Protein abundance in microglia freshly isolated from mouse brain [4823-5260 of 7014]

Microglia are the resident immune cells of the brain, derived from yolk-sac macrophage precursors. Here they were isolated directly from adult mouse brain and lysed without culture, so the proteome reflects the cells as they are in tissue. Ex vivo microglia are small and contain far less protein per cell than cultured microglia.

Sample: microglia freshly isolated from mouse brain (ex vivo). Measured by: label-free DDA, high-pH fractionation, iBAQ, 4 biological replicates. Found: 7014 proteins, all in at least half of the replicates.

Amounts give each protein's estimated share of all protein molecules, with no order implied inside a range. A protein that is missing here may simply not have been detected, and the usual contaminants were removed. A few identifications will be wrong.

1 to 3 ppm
Aar2
Abcd2
Abhd10
Acaca
Acad11
Acd
Ago3
Ahdc1
Akap7
Alg10b
Alg3
Ankmy2
Ankrd54
Ankzf1
Ap3s2
Ap4b1
Ap4e1
Ap4m1
Ap5s1
Ap5z1
Aplf
Arfgap3
Arfgef1
Arhgef10l
Arid4b
Arl4c
Armcx3
Asb3
Ascc1
Atf7
Atg4b
Atm
Atp13a2
Avl9
B3galnt1
B3glct
B4galt4
B4galt5
B4gat1
Bcam
Bcl7a
Bcl9
Bend6
Bicd2
Bltp3a
Bpnt2
Brap
C3ar1
C9orf72
Cadm3
Camlg
Camsap2
Cap2
Card6
Cars2
Caskin2
Casp9
Cav2
Cbx7
Cc2d1a
Ccnt2
Cd302
Cdpf1
Ceacam1
Cebpzos
Cep120
Cep350
Cep57
Cep63
Cfap36
Cgas
Chchd7
Chd7
Chd9
Chek2
Chmp7
Chst7
Clec16a
Clk1
Clk3
Cln5
Cntn1
Cop1
Coq5
Coq7
Cpd
Cradd
Crbn
Crebrf
Ctu1
Cyb5d2
Cyld
Dapk1
Dcp1a
Ddx55
Dennd4b
Dennd5a
Dhx30
Dmtf1
Dnajc16
Dpcd
Dpy30
Dusp23
Ears2
Eef1a2
Eif4enif1
Eml1
Enah
Eng
Enpp4
Enpp6
Epc2
Epn2
Erich1
Etnk1
Eya3
Fam120b
Farp1
Fbxl17
Fdx2
Fkbp9
Fn3k
Foxj2
Foxo3
Foxred1
FRRS1
Galt
Gap43
Gatb
Gba2
Gbgt1
Gga3
Ggact
Gne
Golga7
Gpam
Gpatch11
Gpr108
Gpr155
Gpsm1
Gpt2
Grm3
Gsap
Gtf2h1
Gys1
H2-T23
Hacd4
Hectd3
Hectd4
Hfe
Hif1an
Iap
Ifih1
Igsf8
Il6ra
Inpp5b
Inpp5f
Ints15
Ipo8
Iqsec1
Isca2
Itgb1bp1
Itpripl1
Jak1
Kat2b
Kct2
Kctd10
Kdm4a
Khnyn
Kiaa0319l
Kmt2d
L3hypdh
Lars2
Lrrc14
Lrrc39
Lrrc58
Lyl1
Maip1
Map1a
Map2
Map2k5
Map4k2
Map4k5
Mbip
Med25
Med8
Mid1ip1
Mindy3
Mios
Mkln1
Mkrn2
Mlh1
Mmaa
Mnt
Mpdz
Mplkip
Msantd4
Msl3
mt-Nd2
Mtf2
Mtmr12
Mycbp2
Myo9b
Naalad2
Nab1
Nab2
Nadk
Nbas
Ncam1
Nckap1
Nckap5l
Nckipsd
Nde1
Neil2
Nepro
Nfkbib
Nkapd1
Nktr
Nol8
Nr1d2
Nr2c2ap
Nsun5
Ntan1
Ogfrl1
Osbpl2
Oxnad1
Paqr4
Parp10
Paxx
Pbx3
Pcbp4
Pcgf1
Pdk2
Pgcka1
Phactr2
Phaf1
Phf12
Phospho2
Pi4ka
Pias4
Pibf1
Pigu
Pigx
Pinx1
Pitpnm1
Pknox1
Pla2g12a
Plekhb1
Pm20d2
Pnpla7
Poc1b
Poc5
Pofut2
Poll
Ppm1d
Ppp1r3d
Ppp2r2d
Ppp4r1
Ppt2
Pptc7
Prr3
Ptafr
Ptar1
Ptprj
Pus7l
Pxmp4
Q5EBG8 – Uncharacterized protein C1orf50 homolog
Q9CQ90 – Uncharacterized protein C9orf85 homolog
Rab11a
Rab11fip5
Rabgef1
Rabl3
Raf1
Rai1
Rapgef1
Rapgef2
Rcan3
Rchy1
Rdh12
Reps1
Retreg2
Retreg3
Rfesd
Rgs2
Ripk2
Rit1
Rlig1
Rmnd1
Rnaseh1
Rnf135
Rnf14
Rnf146
Rnf31
Rogdi
Rpusd2
Sall3
Sardh
Sars2
Scamp4
Scamp5
Scfd2
Sdf2
Sec22a
Secisbp2
Selenok
Septin4
Setd1b
Sfmbt1
Sfxn2
Sh2b2
Shfl
Sike1
Sirt1
Ski
Slc12a6
Slc17a7/Slc17a6
Slc1a4
Slc25a15
Slc25a46
Slc25a51
Slc29a1
Slc30a9
Slc35c1
Slc37a4
Slc49a4
Slc4a10
Slc7a7
Slc9a1
Slx9
Smg1
Smg8
Smtn
Snap91
Sncb
Snn
Snx13
Snx14
Snx30
Sorbs1
Spice1
Srf
Srfbp1
Srr
Ssh3
St3gal5
Stk25
Stk26
Stk39
Stx17
Stx2
Styx
Supt20h
Supt7l
Tada2b
Tada3
Tapbpl
Tarbp1
Tax1bp1
Tbc1d10a
Tbce
Tcf12
Tcf4
Tcf7l2
Tcn2
Tcp11l1
Tdg
Tenm4
Tent2
Tent4b
Thap1
Thap12
Thap4
Thg1l
Timm21
Tmem143
Tmem268
Tmem35b
Tmem38b
Tmem41a
Tmem59
Tmub1
Tnfrsf1b
Tnip2
Tom1l2
Trappc10
Trim14
Trim26
Trim8
Trip4
Trit1
Trmu
Trub2
Tsc22d2
Tsen2
Tspyl1
Ttc9
Ttyh1
Tubgcp4
Tvp23b
Twnk
Txnip
Txnl4b
Ubac1
Ube2e1
Ube2l6
Ube2o
Ubl7
Uevld
Upf2
Urb1
Urb2
Usp30
Uvrag
Uxs1
Vars2
Wdfy3
Wdr24
Wdr73
Wwp2
Xpo6
Zbtb22
Zbtb4
Zc3h10
Zc3h3
Zeb1
Zfand1
Zfand2b
Zfp36l2
Zfp809
Zfyve26
Zkscan1
Znf106
Znf511
Znf598
Znf639
Znf668
Znrf2
Zrsr2